STMN3, Stathmin-3 in Homo sapiens

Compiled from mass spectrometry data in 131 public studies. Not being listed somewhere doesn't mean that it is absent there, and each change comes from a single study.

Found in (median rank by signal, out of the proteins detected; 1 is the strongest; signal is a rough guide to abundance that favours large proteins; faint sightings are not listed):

• CA1 region of hippocampus [#1500 of 5300 (1 study)]
• telencephalic organoids [#1700 of 5900 (1 study)]
• perirhinal cortex [#1600 of 4900 (1 study)]
• hippocampus [#1500 of 4200 (3 studies, 1400 to 2800)]
• dorsolateral prefrontal cortex [#1200 of 2800 (1 study)]
• brain [#1500 of 4300 (2 studies, 1000 to 2100)]
• Ewing sarcoma cells [#2000 of 7300 (1 study)]
• LS180 cells [#2500 of 11000 (1 study)]
• SK-N-BE(2) cells [#2200 of 7600 (1 study)]
• entorhinal cortex [#1800 of 4800 (1 study)]
• MAST109 cells [#2600 of 8700 (1 study)]
• mammary xenograft tumor (Homo sapiens with Mus musculus) [#2500 of 8100 (1 study)]
• cerebral cortex [#2200 of 6200 (2 studies, 2100 to 2400)]
• neurons [#2200 of 5800 (1 study)]
• COR-L24 cells [#2700 of 8500 (1 study)]
• iPSC-derived neuronal cells [#2700 of 7600 (1 study)]
• double-positive cells [#2400 of 5800 (1 study)]
• temporal lobe [#1900 of 3800 (1 study)]
• occipital cortex [#2100 of 3800 (1 study)]
• Mast97 cells [#3200 of 8700 (1 study)]
• hippocampal graft (Homo sapiens with Mus musculus) [#3000 of 7600 (1 study)]
• prefrontal cortex [#3200 of 8500 (1 study)]
• motor cortex [#1900 of 3000 (1 study)]
• iPSC-derived midbrain dopaminergic neurons [#2900 of 6800 (2 studies, 2800 to 3000)]
• 22Rv1 cells [#2900 of 6100 (2 studies, 2400 to 3400)]
• induced neurons [#3300 of 7600 (3 studies, 1300 to 3500)]
• temporal cortex [#2700 of 5300 (1 study)]
• MCF-7 cells [#3200 of 7400 (3 studies, 1600 to 5000)]
• iPSC-derived neural cells [#3400 of 8300 (1 study)]
• cortical organoids [#2800 of 5500 (2 studies, 2700 to 3000)]
• VCaP cells [#3200 of 7100 (1 study)]
• parietal cortex [#2500 of 3700 (1 study)]
• iPSC-derived neurons [#3500 of 7500 (4 studies, 2000 to 5300)]
• substantia nigra [#2900 of 5000 (2 studies)]
• BLM cells [#3600 of 7700 (1 study)]
• GSC456 glioblastoma stem cells [#3400 of 7000 (1 study)]
• iPSC-derived dopaminergic neurons [#4000 of 8800 (1 study)]
• MIA PaCa-2 cells [#3400 of 6100 (5 studies, 2900 to 4300)]
• frontal cortex [#2800 of 4100 (3 studies, 2400 to 3200)]
• RKO cells [#3700 of 7000 (1 study)]
• SH-SY5Y cells [#4100 of 8100 (6 studies, 2500 to 5900)]
• neural progenitor cells [#3500 of 5700 (1 study)]
• MV4-11 cells [#3900 of 7400 (1 study)]
• MOLT-4 cells [#3300 of 5000 (1 study)]
• T24 cells [#3500 of 5700 (1 study)]
• HCT116 cells [#4100 of 7600 (8 studies, middle half 3400 to 4600)]
• renal proximal tubular epithelial cells (Homo sapiens with BK polyomavirus) [#4100 of 7500 (1 study)]
• BE(2)-C cells [#4100 of 7400 (1 study)]
• SK-N-BE(2)-C cells [#3300 of 4700 (1 study)]
• EBC-1 cells [#4000 of 7100 (1 study)]
• ovarian clear cell carcinoma cells [#3800 of 6100 (1 study)]
• renal proximal tubular epithelial cells [#4200 of 7500 (1 study)]
• BT-549 cells [#4300 of 7500 (1 study)]
• SNU-C5 cells [#4400 of 8000 (1 study)]
• NB1 cells [#4600 of 8300 (2 studies, 2800 to 6400)]
• SW620 cells [#4300 of 7200 (1 study)]
• Flp-In 293 cells [#4500 of 7700 (1 study)]
• T-ALL cells [#4500 of 7500 (1 study)]
• KG-1 cells [#4100 of 6000 (1 study)]
• HaCaT cells [#4000 of 5800 (1 study)]
• HEK293T cells [#4300 of 6500 (2 studies, 3700 to 4900)]
• SNU-C5 cells (Homo sapiens with Escherichia coli) [#5100 of 9100 (1 study)]
• SW480 cells [#4500 of 6900 (1 study)]
• Jurkat cells [#4900 of 8000 (2 studies, 4200 to 5600)]
• IMR-90 cells [#5200 of 8800 (1 study)]
• KCNR cells [#5200 of 8700 (1 study)]
• AsPC-1 cells [#4600 of 6700 (1 study)]
• SW1990 cells [#4700 of 7000 (1 study)]
• HAP1 cells [#4800 of 7400 (2 studies, 4700 to 5000)]
• induced pluripotent stem cells [#5100 of 7900 (4 studies, 3600 to 5800)]
• TT cells [#5100 of 8100 (1 study)]
• MD55A3 cells [#5000 of 7700 (1 study)]
• HMC3 cells [#5500 of 8200 (1 study)]
• T-REx-293 cells [#5800 of 8900 (1 study)]
• embryoid bodies [#6600 of 9500 (1 study)]

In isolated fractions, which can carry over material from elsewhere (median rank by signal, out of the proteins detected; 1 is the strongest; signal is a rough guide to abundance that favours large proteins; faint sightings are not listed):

• hippocampus, lysis buffer extract [#730 of 4300 (1 study)]
• HEK293T cells, lysosomes [#700 of 2600 (1 study)]
• neuroblastoma xenograft, plasma membrane [#1100 of 4300 (1 study)]
• hippocampus, RIPA buffer extract [#1200 of 4200 (1 study)]
• SK-N-BE(2)-C cells, plasma membrane [#1400 of 4900 (1 study)]

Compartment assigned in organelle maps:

• Golgi apparatus, including endosome and lysosome [MCF7 cells]
• golgi apparatus [HEK293 cells]

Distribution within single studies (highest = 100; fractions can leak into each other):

• BT-549 cells 100, MCF7 cells 25, HCC1187 cells 17, HCC1937 cells 17, down to HCC1954 cells 13
• MCF7 cells 100, MDA-MB-157 cells 81, SUM149PT cells 80, HCC1143 cells 76, down to T47D cells 41
• BT-549 cells 100, HCC1937 cells 23, MDA-MB-231 cells 18, HCC2157 cells 16, down to MDA-MB-468 cells 13
• ALL-SIL cells 100, RCH-ACV cells 99, MOLT-3 cells 94, DND-41 cells 85, down to SEM cells 17
• COR-L24 cells 100, TT cells 22, KYSE-270 cells 2
• BLM cells 100, NCI-H2030 cells 31, Jurkat cells 29, NCI-H1975 cells 24, down to LPS141 cells 16

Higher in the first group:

• 22Rv1 prostate cancer cells vs benign RWPE-1 cells, both in MEM [human 22Rv1 prostate cancer cells vs human RWPE-1 benign prostate epithelial cells]: quantified only in 22Rv1 (n=3)
• SARS-CoV-2 infection vs mock [primary human brain astrocytes cultured from healthy cortical tissue]: 1.4x (n=3)
• HIV-1 and SARS-CoV-2 co-infection vs mock [primary human brain astrocytes cultured from healthy cortical tissue]: 1.4x (n=3)
• BT-549 triple-negative breast cancer cells vs non-tumorigenic MCF-10A cells [human BT-549 breast cancer cells vs human MCF-10A breast epithelial cells]: 6.3x (n=9)
• day 120 vs day 0 of differentiation [human cerebral organoids derived from stem cells]: 2.1x (n=4)
• cortical organoids (IDMA medium) vs undifferentiated iPSCs [10-week cortical organoids differentiated from human induced pluripotent stem cells vs human induced pluripotent stem cells (UCLiOO017-A-1 line)]: 6.2x (n=3)
• indisulam (24 h) vs DMSO [human HCT116 cells]: 1.5x (n=6)
• E326K GCase overexpression vs empty vector [human Flp-In T-REx HEK293 cells inducibly expressing V5-FLAG-tagged GCase or empty vector]: 1.6x (n=2)
• L444P GCase overexpression vs empty vector [human Flp-In T-REx HEK293 cells inducibly expressing V5-FLAG-tagged GCase or empty vector]: 1.6x (n=2)
• MG132 vs DMSO in complete medium [human HEK293T cells]: 2x (n=4)
• MG132 vs DMSO in cysteine-free medium [human HEK293T cells]: 1.8x (n=4)
• simvastatin (25 µM, 48 h) vs vehicle control [human HepG2 cells]: 2.7x (n=3, technical repeats)
• MG132 (from 2 h after infection) vs no MG132, in vaccinia virus infection at 12 h [human HFFF-TERT fibroblasts]: 2.5x (n=3)
• PLD3 knockout vs wild type [human HMC3 microglia cells]: 1.6x (n=3)
• elesclomol with CuCl2 vs vehicle (DMSO) [human HT-1080 fibrosarcoma cells]: 1.6x (n=3)
• 8 uM Bortezomib (4 h) vs untreated, proliferative cells [human IMR90 lung fibroblasts]: 2.4x (n=4)
• 8 uM Bortezomib (4 h) vs untreated, senescent cells [human IMR90 lung fibroblasts]: 2.6x (n=4)
• day 7 of neuronal induction vs undifferentiated iPSCs [human iPSC-derived cells carrying doxycycline-inducible NGN2, cultured feeder-free]: 10x (n=3)
• day 14 of neuronal induction vs undifferentiated iPSCs [human iPSC-derived cells carrying doxycycline-inducible NGN2, cultured feeder-free]: 6.1x (n=3)
• iPSC 201B7 vs parental dermal fibroblasts [human induced pluripotent stem cells 201B7 vs human dermal fibroblasts HDF1388 in culture]: quantified only in iPSC (n=3)
• day 17 of differentiation vs day 0 [human induced pluripotent stem cells differentiated into keratinocytes in culture]: 3.1x (n=5)
• day 7 of neuronal differentiation vs undifferentiated iPSCs [human KOLF2.1J iPSCs differentiated into neurons in culture]: 2.1x (n=5)
• day 10 of neuronal differentiation vs undifferentiated iPSCs [human KOLF2.1J iPSCs differentiated into neurons in culture]: 3.1x (n=5)
• day 14 of neuronal differentiation vs undifferentiated iPSCs [human KOLF2.1J iPSCs differentiated into neurons in culture]: 2.8x (n=5)
• day 21 of neuronal differentiation vs undifferentiated iPSCs [human KOLF2.1J iPSCs differentiated into neurons in culture]: 3x (n=5)
• day 28 of neuronal differentiation vs undifferentiated iPSCs [human KOLF2.1J iPSCs differentiated into neurons in culture]: 3.4x (n=5)
• erdafitinib-resistant vs parental [human JMSU1 bladder cancer cells]: 2.4x (n=3)
• large cell neuroendocrine carcinoma vs adenocarcinoma [early-stage non-small cell lung cancer tumours]: 2.2x (n=10)
• A-83-01 vs no inhibitor, both with TGFb [human LX2 hepatic stellate cells]: 2.5x (n=3)
• 25% cell-free amniotic fluid vs none, both with TGFb [human LX2 hepatic stellate cells]: 1.9x (n=3)
• MDA-MB-231 triple-negative breast cancer cells vs non-tumorigenic MCF-10A cells [human MDA-MB-231 breast cancer cells vs human MCF-10A breast epithelial cells]: 1.7x (n=9)
• 100 nM carfilzomib (4 h) vs DMSO [human OPM2 multiple myeloma cells]: 1.8x (n=3)
• day 3 vs day 0 of neuronal induction, 2D culture [human ReNcell neural stem cells differentiated into neurons]: 1.4x (n=2)
• differentiated vs undifferentiated, wild type [human SH-SY5Y neuroblastoma cells]: 5.7x (n=3)
• day 90 vs day 60 [intact dorsal forebrain-enriched telencephalic organoids grown from human H9 embryonic stem cells]: 1.4x (n=3)

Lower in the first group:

• triple-negative breast tumor vs matched adjacent non-tumor tissue [surgically resected breast tissue from patients with triple-negative breast cancer]: 3.1x (n=9)
• covalent PIN1 inhibitor CL41 vs DMSO [cultured human cells]: 2.8x (n=2)
• covalent PIN1 inhibitor CL71 vs DMSO [cultured human cells]: 2.1x (n=2)
• covalent PIN1 inhibitor CL74 vs DMSO [cultured human cells]: 1.5x (n=2)
• Torin plus ATR inhibitor vs Torin alone [cultured human cells (FamC set)]: 1.6x (n=4)
• Torin plus ATR inhibitor vs Torin alone [cultured human cells (FamB set)]: 1.7x (n=4)
• WEHI-092 (10 µM, 6 h) vs DMSO [human DLD-1 colorectal cancer cells]: 2.3x (n=5)
• WEHI-092 (6 h) vs DMSO [human DLD-1 colorectal adenocarcinoma cells]: 2.3x (n=5)
• embryoid bodies vs iPSCs [embryoid bodies differentiated from human hi12 iPSCs vs human hi12 induced pluripotent stem cells]: 1.8x (n=3)
• BRG1 knockout after 8 months vs early time point [human HCT116 colorectal cancer cells]: 1.4x (n=2)
• CB039 (24 h) vs DMSO [human HCT-116 colon cancer cells]: 1.5x (n=4)
• auxin-induced UPF1 depletion (24 h) vs DMSO [human HCT116 cells with auxin-inducible degron-tagged UPF1]: 1.5x (n=4)
• TSPAN2 overexpression vs CD63 overexpression [extracellular vesicles from human HEK-293T cells]: quantified only in CD63 (n=3)
• miR-34a vs negative control siRNA [human HEK293T cells]: 1.3x (n=5)
• MLN4924 vs DMSO in complete medium [human HEK293T cells]: 2.3x (n=4)
• MLN4924 vs DMSO in cysteine-free medium [human HEK293T cells]: 3x (n=4)
• JMJD5 (KDM8) knockout vs wild type [human HepG2 cells]: 2.2x (n=3)
• narciclasine (24 h) vs DMSO [human HMC3 microglial cells]: quantified only in DMSO control (n=3)
• induced hepatocytes vs iPSCs, both control [induced hepatocytes differentiated from human iPSCs in culture vs human induced pluripotent stem cells]: quantified only in iPSC control (n=5)
• ATG12 knockout vs wild type [day-12 induced neurons derived from human H9 embryonic stem cells]: 1.3x (n=3)
• Torin vs untreated, in quintuple ER-phagy receptor knockout [day-12 induced neurons derived from human H9 embryonic stem cells]: 1.4x (n=3)
• TGFb vs serum-free medium alone [human LX2 hepatic stellate cells]: 2x (n=3)
• tamoxifen-resistant (TAMR) vs parental, both serum-starved and unstimulated [human MCF7 breast cancer cells]: quantified only in parental 0 min (n=3)
• long-term estrogen-deprived (LTED) cells in their own estrogen-free medium vs parental cells in normal medium [human MCF7 breast cancer cells]: quantified only in parental (n=3)
• tamoxifen-resistant (TAMR) cells with 4-hydroxytamoxifen vs parental cells in normal medium [human MCF7 breast cancer cells]: quantified only in parental (n=3)
• long-term estrogen deprivation vs parental regular medium [human MCF7 breast cancer cells]: 6.4x (n=3)
• vvDD-IL15 vaccinia virus infection vs mock [human PANC-1 pancreatic carcinoma cells]: 1.5x (n=4)
• vvDD-IL2 vaccinia virus infection vs mock [human PANC-1 pancreatic carcinoma cells]: 1.4x (n=4)
• RMC-7977 (168 h) vs DMSO [human PANC-1 pancreatic cancer cells]: 2.5x (n=3)
• sotorasib (3 days) vs DMSO [human pancreatic ductal adenocarcinoma cells]: 2.4x (n=3)
• sotorasib (5 days) vs DMSO [human pancreatic ductal adenocarcinoma cells]: 2.2x (n=3)
• 5 uM brequinar (24 h) vs DMSO [human PaTu-8902 pancreatic cancer cells]: 1.5x (n=3)
• EPEC-0 infection (2 h) vs uninfected [human SNU-C5 colorectal cancer cells]: 1.4x (n=2)
• EPEC-1 TirAA infection (2 h) vs uninfected [human SNU-C5 colorectal cancer cells]: 1.7x (n=2)
• SW620 vs SW480 cells [human SW620 colorectal adenocarcinoma cells vs human SW480 colorectal adenocarcinoma cells]: 1.3x (n=3)
• semantic dementia vs non-demented controls [laser-microdissected grey matter of temporal cortex from human post-mortem brain]: 2.1x (n=22)

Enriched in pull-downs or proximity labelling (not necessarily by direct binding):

• RAF1 catalytic domain-TurboID vs GFP-TurboID, both in full medium [streptavidin pull-downs of biotinylated proteins from human cells with doxycycline-inducible TurboID fusions]: 2.9x (n=3)
• RAF1 catalytic domain-TurboID vs GFP-TurboID, both serum starved for 20 h [streptavidin pull-downs of biotinylated proteins from human cells with doxycycline-inducible TurboID fusions]: 3.9x (n=3)
• RAF1 catalytic domain-TurboID vs GFP-TurboID, both amino acid starved for 30 min [streptavidin pull-downs of biotinylated proteins from human cells with doxycycline-inducible TurboID fusions]: 2.4x (n=3)
• TurboID-SCAPER pull-down vs untagged cells, both with combretastatin A4 [streptavidin pull-downs of biotinylated proteins from human Flp-In T-REx HEK293 cells]: quantified only in SCAPER CA4 (n=2)

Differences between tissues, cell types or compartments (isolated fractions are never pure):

• nucleus vs cytosol, resting cells [Homo sapiens CD4+ T cells]: 2.5x lower (n=3)
• membrane/organelle fraction vs cytosol, resting cells [Homo sapiens CD4+ T cells]: 2.2x lower (n=3)
• isolated cerebral vessels vs bulk cortical tissue [cortical brain tissue of healthy adult humans]: 7.1x lower (n=4)
• HT-29 cells vs iPSCs [Homo sapiens]: 3.4x lower (n=3)
• neurites vs somata, wild-type ZNF804A [Homo sapiens iPSC-derived cortical neurons]: 3.8x higher (n=5)
• hSYN1::dTomato+ neurons vs SOX2::EGFP+ progenitors at day 40 [Homo sapiens]: 2x higher (n=3)
• hSYN1::dTomato+ neurons vs SOX2::EGFP+ progenitors at day 60 [Homo sapiens]: 1.6x higher (n=3)
• hSYN1::dTomato+ neurons vs SOX2::EGFP+ progenitors at day 90 [Homo sapiens]: 1.5x higher (n=3)
• hSYN1::dTomato+ neurons vs SOX2::EGFP+ progenitors at day 120 [Homo sapiens]: 1.5x higher (n=3)
• PC3 vs 22RV1 cells, both vehicle controls in full medium [Homo sapiens]: quantified only in 22RV1 control (n=2)

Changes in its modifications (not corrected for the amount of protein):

• S50 phosphorylation (Q9NZ72): vvDD-IL2 vaccinia virus infection vs mock [human PANC-1 pancreatic carcinoma cells]: 1.8x lower (n=4)
• S50 phosphorylation (Q9NZ72): copanlisib plus subasumstat (24 h) vs vehicle control (24 h) [human pancreatic ductal adenocarcinoma cells]: 1.5x higher (n=3)
• S53 phosphorylation (Q9NZ72): vvDD-IL2 vaccinia virus infection vs mock [human PANC-1 pancreatic carcinoma cells]: 1.8x lower (n=4)
• S53 phosphorylation (Q9NZ72): copanlisib plus subasumstat (24 h) vs vehicle control (24 h) [human pancreatic ductal adenocarcinoma cells]: 1.8x higher (n=3)
• S60 phosphorylation (Q9NZ72): 10% serum (10 min) vs untreated [human ML-1 cells]: 4.8x higher (n=4)
• S68 phosphorylation (Q9NZ72): vvDD-IL2 vaccinia virus infection vs mock [human PANC-1 pancreatic carcinoma cells]: 1.6x lower (n=4)
• S68 phosphorylation (Q9NZ72): copanlisib plus subasumstat (24 h) vs vehicle control (24 h) [human pancreatic ductal adenocarcinoma cells]: 1.7x higher (n=3)
• S68 phosphorylation (Q9NZ72): 1 day vs 0 min of differentiation [human pluripotent stem cells differentiating into cerebral organoids]: 1.8x lower (n=4)
• S68 phosphorylation (Q9NZ72): 4 days vs 0 min of differentiation [human pluripotent stem cells differentiating into cerebral organoids]: 1.8x lower (n=4)
• S68 phosphorylation (Q9NZ72): LB-100 (4 µM, 12 h) vs untreated [human SW-480 colorectal adenocarcinoma cells]: 1.6x lower (n=4)
• S73 phosphorylation (Q9NZ72): 10% serum (10 min) vs untreated [human HaCaT cells]: 2.5x lower (n=4)